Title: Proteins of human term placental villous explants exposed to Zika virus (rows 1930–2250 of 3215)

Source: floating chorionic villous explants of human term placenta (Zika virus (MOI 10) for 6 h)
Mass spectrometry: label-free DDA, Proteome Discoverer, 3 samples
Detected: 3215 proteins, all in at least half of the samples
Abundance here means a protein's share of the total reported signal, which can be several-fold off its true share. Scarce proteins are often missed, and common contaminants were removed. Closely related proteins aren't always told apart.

EIF6  14 ppm
COL5A1  14 ppm
SCO1  14 ppm
CLIC3  14 ppm
BCAP29  14 ppm
COQ6  14 ppm
RBMS3  14 ppm
EMC10  14 ppm
PRPS1  14 ppm
ORMDL3  14 ppm
CUL2  14 ppm
STAT3  14 ppm
NUP85  14 ppm
NUP37  14 ppm
PIK3C2A  14 ppm
LYPLA2  14 ppm
BACC1  14 ppm
TMF1  14 ppm
MACROD1  14 ppm
GAR1  14 ppm
PEX14  14 ppm
SEC16A  14 ppm
USP43  14 ppm
CUL4A  14 ppm
COASY  14 ppm
DPP3  14 ppm
NUDT5  14 ppm
TSG101  14 ppm
EDC4  14 ppm
PTK2  14 ppm
CCNY  14 ppm
ACAA1  14 ppm
AIP  14 ppm
NHERF2  14 ppm
OCIAD1  14 ppm
TENM3  14 ppm
SUPT5H  14 ppm
EXOC2  14 ppm
TRIM16  14 ppm
STAG2  14 ppm
FCGRT  14 ppm
MATN2  14 ppm
DIAPH2  14 ppm
ANXA8L1  14 ppm
NECTIN2  14 ppm
HSD17B8  14 ppm
MACROH2A2  14 ppm
RNF170  14 ppm
HACE1  13 ppm
ENDOD1  13 ppm
RBM47  13 ppm
GBF1  13 ppm
TIMM8A  13 ppm
PREP  13 ppm
CCS  13 ppm
DEGS1  13 ppm
UNC13D  13 ppm
SKIC3  13 ppm
MFGE8  13 ppm
AP1M1  13 ppm
CP  13 ppm
MPDU1  13 ppm
GRB2  13 ppm
PCCA  13 ppm
ATP5F1E  13 ppm
NPTN  13 ppm
SVIL  13 ppm
EPS15  13 ppm
ERGIC1  13 ppm
PSG6  13 ppm
SMAD2  13 ppm
FCER1G  13 ppm
NRP1  13 ppm
PDPR  13 ppm
B4GALT1  13 ppm
SPECC1L  13 ppm
HOOK3  13 ppm
LSM4  13 ppm
GRAMD2B  13 ppm
CD2AP  13 ppm
MARCKSL1  13 ppm
EPS15L1  13 ppm
SEPTIN6  13 ppm
AAK1  13 ppm
GIMAP1  13 ppm
GUCY1A2  13 ppm
THOC2  13 ppm
TSFM  13 ppm
ARL1  13 ppm
DNAJC11  13 ppm
DPT  13 ppm
SUPT16H  13 ppm
NDUFA3  13 ppm
MPI  13 ppm
ROCK1  13 ppm
CUL1  13 ppm
GDPD1  12 ppm
CARM1  12 ppm
BRD4  12 ppm
EPN1  12 ppm
FEN1  12 ppm
CD209  12 ppm
NDUFS5  12 ppm
EMC3  12 ppm
NMES1  12 ppm
SEMA3B  12 ppm
RAB3GAP1  12 ppm
SRSF6  12 ppm
MCM4  12 ppm
TIMM13  12 ppm
NAXD  12 ppm
NPLOC4  12 ppm
QDPR  12 ppm
SH3KBP1  12 ppm
P2RX4  12 ppm
RBBP4  12 ppm
LSS  12 ppm
RAB31  12 ppm
TRA2A  12 ppm
AIMP2  12 ppm
TRIM29  12 ppm
NNMT  12 ppm
PIGS  12 ppm
NDUFS4  12 ppm
SYVN1  12 ppm
NDUFB6  12 ppm
GNG11  12 ppm
VBP1  12 ppm
PRPF3  12 ppm
FAHD1  12 ppm
DUSP3  12 ppm
CD14  12 ppm
MYCBP  12 ppm
GNG2  12 ppm
GPAA1  12 ppm
SF3B6  12 ppm
APOO  12 ppm
ZFPL1  12 ppm
GIPC1  12 ppm
XPC  12 ppm
EDF1  12 ppm
ZNF22  12 ppm
MOV10  12 ppm
GAPVD1  12 ppm
SRRM1  12 ppm
GFM1  12 ppm
GOSR2  12 ppm
COX6A1  12 ppm
SF3B4  12 ppm
MMRN1  12 ppm
U2SURP  12 ppm
ADRM1  12 ppm
FMOD  12 ppm
ACP1  12 ppm
GLYR1  12 ppm
VPS13C  12 ppm
CPB2  12 ppm
COA6  12 ppm
CACYBP  12 ppm
MRPL46  12 ppm
ABRAXAS2  12 ppm
PRPF31  11 ppm
CD200  11 ppm
LNPK  11 ppm
CYBC1  11 ppm
CRIP1  11 ppm
ARHGEF2  11 ppm
CCN1  11 ppm
RTCA  11 ppm
BET1  11 ppm
GORASP1  11 ppm
RING1  11 ppm
CROCC  11 ppm
ADD3  11 ppm
PRKAA1  11 ppm
CD93  11 ppm
NMT1  11 ppm
SQSTM1  11 ppm
CTBP2  11 ppm
SF3B5  11 ppm
CNPY4  11 ppm
EFHD2  11 ppm
FXR2  11 ppm
RAC2  11 ppm
EFHD1  11 ppm
UCHL3  11 ppm
EPM2AIP1  11 ppm
ELOVL1  11 ppm
FAM50A  11 ppm
FAU  11 ppm
PITPNB  11 ppm
PPP2R2A  11 ppm
WASF2  11 ppm
CGA  11 ppm
RPRD1B  11 ppm
CETN2  11 ppm
TMEM245  11 ppm
HDGFL2  11 ppm
STRA6  10 ppm
FETUB  10 ppm
CHMP1B  10 ppm
NUP43  10 ppm
COPS3  10 ppm
PRP4K  10 ppm
PPP1R7  10 ppm
MOSPD2  10 ppm
MAN1C1  10 ppm
EHD3  10 ppm
WASHC2A  10 ppm
DPY30  10 ppm
PRAF2  10 ppm
PTGES2  10 ppm
PFKM  10 ppm
CNRIP1  10 ppm
GALT  10 ppm
ZFR  10 ppm
ATP1B1  10 ppm
HMOX2  10 ppm
CYP20A1  10 ppm
PLD3  10 ppm
ARHGEF6  10 ppm
DIAPH1  9.9 ppm
USP8  9.9 ppm
CLPX  9.9 ppm
NEB  9.9 ppm
NTPCR  9.9 ppm
PIGT  9.9 ppm
UBAP2L  9.9 ppm
AHCYL1  9.8 ppm
NSDHL  9.8 ppm
C4BPA  9.8 ppm
PITRM1  9.8 ppm
EBI3  9.8 ppm
STK26  9.8 ppm
ACP2  9.8 ppm
CSTF1  9.8 ppm
TBL1XR1  9.8 ppm
PHGDH  9.8 ppm
SLC27A6  9.7 ppm
GALE  9.7 ppm
UBA6  9.7 ppm
ISOC2  9.6 ppm
SULT1A4  9.6 ppm
RPE  9.6 ppm
IPO5  9.6 ppm
SSRP1  9.6 ppm
RELA  9.6 ppm
MTAP  9.6 ppm
MCU  9.6 ppm
AUP1  9.6 ppm
HTRA2  9.6 ppm
PANK4  9.5 ppm
GNS  9.5 ppm
TTC9C  9.5 ppm
COPS8  9.5 ppm
NECAP2  9.5 ppm
ADAM10  9.5 ppm
SLIRP  9.5 ppm
GRSF1  9.5 ppm
PGM5  9.5 ppm
RAB4A  9.4 ppm
EXOC3  9.4 ppm
NHLRC2  9.4 ppm
GIT1  9.4 ppm
PDXDC1  9.4 ppm
HSD17B11  9.4 ppm
MT2A  9.4 ppm
ANGPTL4  9.4 ppm
UFM1  9.3 ppm
TFAP2A  9.3 ppm
GSDME  9.3 ppm
LSM12  9.3 ppm
SMU1  9.2 ppm
MRPS9  9.2 ppm
ARL8A  9.2 ppm
TUBG1  9.2 ppm
VPS51  9.2 ppm
BPNT1  9.2 ppm
TBC1D10A  9.2 ppm
EIF5B  9.1 ppm
LAMTOR3  9.1 ppm
PPBP  9.1 ppm
RER1  9.1 ppm
TMA7  9.1 ppm
CERS2  9.1 ppm
DNAJA3  9.1 ppm
SMCHD1  9.1 ppm
TGOLN2  9.1 ppm
MECR  9 ppm
PHPT1  9 ppm
SIGLEC6  9 ppm
YIPF6  8.9 ppm
ALG6  8.9 ppm
DYNLRB1  8.9 ppm
LRCH4  8.9 ppm
RNMT  8.9 ppm
PLEK  8.9 ppm
RAB6D  8.8 ppm
CTNNA2  8.8 ppm
PLRG1  8.8 ppm
RABGAP1  8.8 ppm
JCAD  8.8 ppm
PALM  8.8 ppm
RBP1  8.8 ppm
QPRT  8.8 ppm
TRMT10C  8.8 ppm
PTPRB  8.7 ppm
TMX3  8.7 ppm
PRRC2C  8.7 ppm
DNMT1  8.7 ppm
MTX2  8.7 ppm
FAM98A  8.7 ppm
BCL2  8.7 ppm
BAIAP2  8.6 ppm
SERPINF1  8.6 ppm
TSN  8.6 ppm
ATP6V1D  8.6 ppm
MYL4  8.6 ppm
ELMO1  8.5 ppm
GCLC  8.5 ppm
RDH14  8.5 ppm